speE (Polyamine aminopropyltransferase), Escherichia coli

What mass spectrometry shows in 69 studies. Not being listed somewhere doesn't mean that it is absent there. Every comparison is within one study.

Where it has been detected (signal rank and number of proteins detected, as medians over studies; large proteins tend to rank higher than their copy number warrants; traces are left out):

cultured cells (Escherichia coli with Escherichia phage hildybeyeler) [no. 590 of 2400 (1 study)]
cultured cells [no. 650 of 1700 (59 studies, middle half 530 to 810)]
biofilm [no. 770 of 2100 (2 studies, 710 to 820)]
cultured cells (Escherichia coli with Escherichia virus T7) [no. 1100 of 2700 (1 study)]
cultured cells (Escherichia coli with Piromyces finnis) [no. 910 of 1600 (1 study)]
cultured cells (Escherichia coli with Eggerthella lenta) [no. 870 of 1300 (1 study)]

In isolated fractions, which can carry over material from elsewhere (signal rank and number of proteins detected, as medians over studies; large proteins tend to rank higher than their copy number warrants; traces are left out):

cultured cells, soluble fraction [no. 230 of 2100 (1 study)]
cultured cells, insoluble fraction [no. 380 of 2200 (1 study)]
culture medium (Escherichia phage lambda with Escherichia coli) [no. 320 of 1500 (1 study)]
cultured cells, soluble high molecular weight fraction [no. 520 of 1800 (1 study)]

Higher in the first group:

dnaKJ deletion vs wild type — Escherichia coli MG1655 cells grown in LB — 2.1-fold (n=2)
CP4-57 prophage deletion vs wild type, mid-log in LB — Escherichia coli BW25113 cultures — 1.5-fold (n=3)
CP4-57 prophage deletion vs wild type, mid-log in LB — Escherichia coli MG1655 cultures — 1.6-fold (n=3)
ssrA deletion vs wild type, mid-log in LB — Escherichia coli MG1655 cultures — 1.5-fold (n=3)
editing-deficient IleRS vs wild-type IleRS, both with clpB deletion and valine added — Escherichia coli K-12 cells — 1.8-fold (n=4)
editing-deficient IleRS vs wild-type IleRS, both with clpB deletion and norvaline added — Escherichia coli K-12 cells — 2-fold (n=4)
valine added vs no addition, editing-deficient IleRS with clpB deletion — Escherichia coli K-12 cells — 1.6-fold (n=4)
norvaline added vs no addition, editing-deficient IleRS with clpB deletion — Escherichia coli K-12 cells — 1.9-fold (n=4); this study has 2 more such comparisons
human serum vs RPMI medium, 2 h — Escherichia coli clinical strain MS14387 cells — 1.5-fold (n=6)
aerobic vs anaerobic growth, wild type — uropathogenic Escherichia coli CFT073 cells grown in MOPS glucose minimal medium — 1.9-fold (n=3)
aerobic vs anaerobic growth, wild type — Escherichia coli K-12 MG1655 cells grown in MOPS glucose minimal medium — 1.7-fold (n=3)
tusA deletion vs wild type — Escherichia coli BW25113 cells grown anaerobically in LB with nitrate — 1.5-fold (n=3)
mnmA deletion vs wild type — Escherichia coli BW25113 cells grown anaerobically in LB with nitrate — 1.8-fold (n=3)
tolC ybjP double deletion vs wild type, exponential phase — Escherichia coli BW25113 cells grown in Mueller Hinton broth, exponential phase — 1.5-fold (n=3)
EPEC-1 TirAA infection (2 h) vs uninfected — human SNU-C5 colorectal cancer cells — 24-fold (n=2)

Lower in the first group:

90 min outgrowth vs stationary phase (0 min) — Escherichia coli K-12 cells growing in LB — 5.1-fold (n=2)
rpoB H526Y mutant vs wild type — Escherichia coli MG1655 cultures grown to mid-log phase — 1.9-fold (n=3)
sdsR deletion vs wild type — Escherichia coli K-12 MG1655 cells grown in Gutnick minimal medium and nitrogen-starved for 24 h — 1.3-fold (n=3)
nitroxoline-resistant mutant M10 vs wild type — Escherichia coli ATCC 25922 grown to early stationary phase in Mueller-Hinton broth — 1.7-fold (n=4)
evolved K4Me1 vs K4e parental strain — engineered formatotrophic Escherichia coli K4 strains — 1.9-fold (n=3)

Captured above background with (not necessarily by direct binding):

Resc4 pull-down vs column without bait — soluble lysate of Escherichia coli on Ni-NTA columns — quantified only in Resc4 bait (n=2)